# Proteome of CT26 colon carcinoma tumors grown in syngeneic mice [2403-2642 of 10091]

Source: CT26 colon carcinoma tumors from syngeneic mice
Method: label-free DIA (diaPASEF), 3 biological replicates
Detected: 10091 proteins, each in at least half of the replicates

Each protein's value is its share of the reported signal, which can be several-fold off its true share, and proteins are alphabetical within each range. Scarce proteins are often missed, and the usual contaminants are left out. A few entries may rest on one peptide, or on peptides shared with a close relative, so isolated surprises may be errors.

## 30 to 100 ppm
Acad8 (Isobutyryl-CoA dehydrogenase, mitochondrial)
Acot8 (Acyl-coenzyme A thioesterase 8)
Acp6 (Lysophosphatidic acid phosphatase type 6)
Actr1b (Beta-centractin)
Adk (Adenosine kinase)
Akr1b8 (Aldose reductase-related protein 2)
Amacr (Alpha-methylacyl-CoA racemase)
Aoc3 (Amine oxidase [copper-containing] 3)
Ap3m1 (AP-3 complex subunit mu-1)
Apip (Methylthioribulose-1-phosphate dehydratase)
Apoc3 (Apolipoprotein C-III)
Arap1 (Arf-GAP with Rho-GAP domain, ANK repeat and PH domain-containing protein 1)
Arfgef3 (Brefeldin A-inhibited guanine nucleotide-exchange protein 3)
Armt1 (Damage-control phosphatase ARMT1)
Bcl2l1 (Bcl-2-like protein 1)
Bid (BH3-interacting domain death agonist)
Bnip1 (Vesicle transport protein SEC20)
Brf2 (Transcription factor IIIB 50 kDa subunit)
Cabs1 (Calcium-binding and spermatid-specific protein 1)
Card19 (Caspase recruitment domain-containing protein 19)
Carhsp1 (Calcium-regulated heat stable protein 1)
Casp8 (Caspase-8)
Cast (Calpastatin)
Cbr4 (3-oxoacyl-[acyl-carrier-protein] reductase)
Ccdc51 (Mitochondrial potassium channel)
Cd2bp2 (CD2 antigen cytoplasmic tail-binding protein 2)
Cd82 (CD82 antigen)
Cd9 (CD9 antigen)
Cd93 (Complement component C1q receptor)
Cd99 (CD99 antigen)
Cdc16 (Cell division cycle protein 16 homolog)
Cdc23 (Cell division cycle protein 23 homolog)
Cdk5 (Cyclin-dependent kinase 5)
Celf1 (CUGBP Elav-like family member 1)
Cenpv (Centromere protein V)
Cfb (Complement factor B)
Chd4 (Chromodomain-helicase-DNA-binding protein 4)
Chmp1a (Charged multivesicular body protein 1a)
Chmp5 (Charged multivesicular body protein 5)
Ciapin1 (Anamorsin)
Clip2 (CAP-Gly domain-containing linker protein 2)
Cmc1 (COX assembly mitochondrial protein homolog)
Cmpk2 (UMP-CMP kinase 2, mitochondrial)
Cnot10 (CCR4-NOT transcription complex subunit 10)
Commd10 (COMM domain-containing protein 10)
Copg2 (Coatomer subunit gamma-2)
Cops6 (COP9 signalosome complex subunit 6)
Coq7 (NADPH-dependent 3-demethoxyubiquinone 3-hydroxylase, mitochondrial)
Cpt2 (Carnitine O-palmitoyltransferase 2, mitochondrial)
Crkl (Crk-like protein)
Csrp2 (Cysteine and glycine-rich protein 2)
Cul3 (Cullin-3)
Cul5 (Cullin-5)
Cyba (Cytochrome b-245 light chain)
Ddt (D-dopachrome decarboxylase)
Denr (Density-regulated protein)
Dglucy (D-glutamate cyclase, mitochondrial)
Dhrs3 (Short-chain dehydrogenase/reductase 3)
Dhrs7 (Dehydrogenase/reductase SDR family member 7)
Dlg1 (Disks large homolog 1)
Dnm1 (Dynamin-1)
Eci2 (Enoyl-CoA delta isomerase 2)
Eif2b5 (Translation initiation factor eIF2B subunit epsilon)
Elmo2 (Engulfment and cell motility protein 2)
Elp1 (Elongator complex protein 1)
Emg1 (Ribosomal RNA small subunit methyltransferase NEP1)
Eps8l1 (Epidermal growth factor receptor kinase substrate 8-like protein 1)
Extl2 (Exostosin-like 2)
Fam177a1 (Protein FAM177A1)
Fam20b (Glycosaminoglycan xylosylkinase)
Fam210a (Protein FAM210A)
Fitm2 (Acyl-coenzyme A diphosphatase FITM2)
Ftsj3 (pre-rRNA 2'-O-ribose RNA methyltransferase FTSJ3)
Galns (N-acetylgalactosamine-6-sulfatase)
Galnt11 (Polypeptide N-acetylgalactosaminyltransferase 11)
Gclm (Glutamate--cysteine ligase regulatory subunit)
Glyr1 (Cytokine-like nuclear factor N-PAC)
Gns (N-acetylglucosamine-6-sulfatase)
Golim4 (Golgi integral membrane protein 4)
Grsf1 (G-rich sequence factor 1)
Gspt1 (Eukaryotic peptide chain release factor GTP-binding subunit ERF3A)
Gspt2 (Eukaryotic peptide chain release factor GTP-binding subunit ERF3B)
Gstm3 (Glutathione S-transferase Mu 3)
H2-DMb1 (Class II histocompatibility antigen, M beta 1 chain)
H2-Q8 (H-2 class I histocompatibility antigen, Q8 alpha chain)
Hars2 (Histidine--tRNA ligase, mitochondrial)
Hcls1 (Hematopoietic lineage cell-specific protein)
Hgsnat (Heparan-alpha-glucosaminide N-acetyltransferase)
Htatsf1 (17S U2 SnRNP complex component HTATSF1)
Inava (Innate immunity activator protein)
Ints11 (Integrator complex subunit 11)
Irf2bp2 (Interferon regulatory factor 2-binding protein 2)
Iscu (Iron-sulfur cluster assembly enzyme ISCU)
Itih2 (Inter-alpha-trypsin inhibitor heavy chain H2)
Itih3 (Inter-alpha-trypsin inhibitor heavy chain H3)
Itpr3 (Inositol 1,4,5-trisphosphate-gated calcium channel ITPR3)
Kdelr2 (ER lumen protein-retaining receptor 2)
Kif3a (Kinesin-like protein KIF3A)
Kif3b (Kinesin-like protein KIF3B)
Kpna1 (Importin subunit alpha-5)
Kpna4 (Importin subunit alpha-3)
Krt19 (Keratin, type I cytoskeletal 19)
Ldlr (Low-density lipoprotein receptor)
Lyn (Tyrosine-protein kinase Lyn)
Lyrm2 (LYR motif-containing protein 2)
Mak16 (Protein MAK16 homolog)
Map1b (Microtubule-associated protein 1B)
Mcts1 (Malignant T-cell-amplified sequence 1)
Memo1 (Protein MEMO1)
Mon2 (Protein MON2 homolog)
Mrc2 (C-type mannose receptor 2)
Mre11 (Double-strand break repair protein MRE11)
Mrpl14 (Large ribosomal subunit protein uL14m)
Mrpl15 (Large ribosomal subunit protein uL15m)
Mrpl2 (Large ribosomal subunit protein uL2m)
Mrpl39 (Large ribosomal subunit protein mL39)
Mrpl43 (Large ribosomal subunit protein mL43)
Mrps18a (Large ribosomal subunit protein mL66)
Mrps35 (Small ribosomal subunit protein mS35)
Mrps7 (Small ribosomal subunit protein uS7m)
Msra (Mitochondrial peptide methionine sulfoxide reductase)
Mta3 (Metastasis-associated protein MTA3)
Mxra7 (Matrix-remodeling-associated protein 7)
Mycbp2 (E3 ubiquitin-protein ligase MYCBP2)
Myo1g (Unconventional myosin-Ig)
Myo5a (Unconventional myosin-Va)
Ncaph (Condensin complex subunit 2)
Ncs1 (Neuronal calcium sensor 1)
Ndufaf3 (NADH dehydrogenase [ubiquinone] 1 alpha subcomplex assembly factor 3)
Nherf1 (Na(+)/H(+) exchange regulatory cofactor NHE-RF1)
Nmt1 (Glycylpeptide N-tetradecanoyltransferase 1)
Nol10 (Nucleolar protein 10)
Nradd (Death domain-containing membrane protein NRADD)
Nsa2 (Ribosome biogenesis protein NSA2 homolog)
Nt5c (5'(3')-deoxyribonucleotidase, cytosolic type)
Nubp1 (Cytosolic Fe-S cluster assembly factor NUBP1)
Nup133 (Nuclear pore complex protein Nup133)
Nup50 (Nuclear pore complex protein Nup50)
Nup58 (Nucleoporin p58/p45)
Nxf1 (Nuclear RNA export factor 1)
Oasl1 (2'-5'-oligoadenylate synthase-like protein 1)
Osbpl8 (Oxysterol-binding protein-related protein 8)
P2rx4 (P2X purinoceptor 4)
Plcb3 (1-phosphatidylinositol 4,5-bisphosphate phosphodiesterase beta-3)
Pld4 (5'-3' exonuclease PLD4)
Plin2 (Perilipin-2)
Plin3 (Perilipin-3)
Plrg1 (Pleiotropic regulator 1)
Plscr3 (Phospholipid scramblase 3)
Pofut1 (GDP-fucose protein O-fucosyltransferase 1)
Poglut3 (Protein O-glucosyltransferase 3)
Pola2 (DNA polymerase alpha subunit B)
Polr1c (DNA-directed RNA polymerases I and III subunit RPAC1)
Polr2e (DNA-directed RNA polymerases I, II, and III subunit RPABC1)
Postn (Periostin)
Ppfibp1 (Liprin-beta-1)
Ppp4c (Serine/threonine-protein phosphatase 4 catalytic subunit)
Pqbp1 (Polyglutamine-binding protein 1)
Ptges2 (Prostaglandin E synthase 2)
Ptpn9 (Tyrosine-protein phosphatase non-receptor type 9)
Pum2 (Pumilio homolog 2)
Q3UE31 (Uncharacterized protein KIAA0930 homolog)
Rab3gap1 (Rab3 GTPase-activating protein catalytic subunit)
Rabggta (Geranylgeranyl transferase type-2 subunit alpha)
Rad50 (DNA repair protein RAD50)
Rai14 (Ankycorbin)
Ranbp9 (Ran-binding protein 9)
Rbm12 (RNA-binding protein 12)
Rexo2 (Oligoribonuclease, mitochondrial)
Rhot2 (Mitochondrial Rho GTPase 2)
Rigi (Antiviral innate immune response receptor RIG-I)
Rmdn3 (Regulator of microtubule dynamics protein 3)
Rnf213 (E3 ubiquitin-protein ligase RNF213)
Rpa2 (Replication protein A 32 kDa subunit)
Rpl39 (Large ribosomal subunit protein eL39)
Rpl7l1 (Large ribosomal subunit protein uL30-like 1)
Rprd1a (Regulation of nuclear pre-mRNA domain-containing protein 1A)
Rps6kb2 (Ribosomal protein S6 kinase beta-2)
Rragb (Ras-related GTP-binding protein B)
Rragd (Ras-related GTP-binding protein D)
Rrm2 (Ribonucleoside-diphosphate reductase subunit M2)
Sel1l (Protein sel-1 homolog 1)
Serhl (Serine hydrolase-like protein)
Serpina3f (Serine protease inhibitor A3F)
Serpinb1a (Leukocyte elastase inhibitor A)
Sigirr (Single Ig IL-1-related receptor)
Smad1 (Mothers against decapentaplegic homolog 1)
Smad2 (Mothers against decapentaplegic homolog 2)
Smarca2 (SWI/SNF-related matrix-associated actin-dependent regulator of chromatin subfamily A member 2)
Sms (Spermine synthase)
Snapin (SNARE-associated protein Snapin)
Snx27 (Sorting nexin-27)
Spg21 (Maspardin)
Srrm1 (Serine/arginine repetitive matrix protein 1)
Stat3 (Signal transducer and activator of transcription 3)
Steap2 (Metalloreductase STEAP2)
Stim2 (Stromal interaction molecule 2)
Stk3 (Serine/threonine-protein kinase 3)
Stx18 (Syntaxin-18)
Tamm41 (Phosphatidate cytidylyltransferase, mitochondrial)
Thoc5 (THO complex subunit 5 homolog)
Thop1 (Thimet oligopeptidase)
Thumpd1 (THUMP domain-containing protein 1)
Tigd5 (Tigger transposable element derived 5)
Timm9 (Mitochondrial import inner membrane translocase subunit Tim9)
Timp1 (Metalloproteinase inhibitor 1)
Tm9sf1 (Transmembrane 9 superfamily member 1)
Tmem65 (Transmembrane protein 65)
Tmem97 (Sigma intracellular receptor 2)
Tmlhe (Trimethyllysine dioxygenase, mitochondrial)
Tnks1bp1 (182 kDa tankyrase-1-binding protein)
Trim47 (E3 ubiquitin-protein ligase TRIM47)
Trip13 (Pachytene checkpoint protein 2 homolog)
Trmt10c (tRNA methyltransferase 10 homolog C)
Tspan31 (Tetraspanin-31)
Ttc4 (Tetratricopeptide repeat protein 4)
Tubg1 (Tubulin gamma-1 chain)
Uap1 (UDP-N-acetylhexosamine pyrophosphorylase)
Ube2t (Ubiquitin-conjugating enzyme E2 T)
Ubxn4 (UBX domain-containing protein 4)
Ufc1 (Ubiquitin-fold modifier-conjugating enzyme 1)
Ufd1 (Ubiquitin recognition factor in ER-associated degradation protein 1)
Ufl1 (E3 UFM1-protein ligase 1)
Ufm1 (Ubiquitin-fold modifier 1)
Unc119b (Protein unc-119 homolog B)
Ush1c (Harmonin)
Usp4 (Ubiquitin carboxyl-terminal hydrolase 4)
Usp47 (Ubiquitin carboxyl-terminal hydrolase 47)
Vac14 (Protein VAC14 homolog)
Vrk1 (Serine/threonine-protein kinase VRK1)
Wbp2 (WW domain-binding protein 2)
Wdr74 (WD repeat-containing protein 74)
Wdr91 (WD repeat-containing protein 91)
Wipi2 (WD repeat domain phosphoinositide-interacting protein 2)
Wnk1 (Serine/threonine-protein kinase WNK1)
Yes1 (Tyrosine-protein kinase Yes)
Zc3hc1 (Zinc finger C3HC-type protein 1)
Zfr (Zinc finger RNA-binding protein)
Zpr1 (Zinc finger protein ZPR1)
Zw10 (Centromere/kinetochore protein zw10 homolog)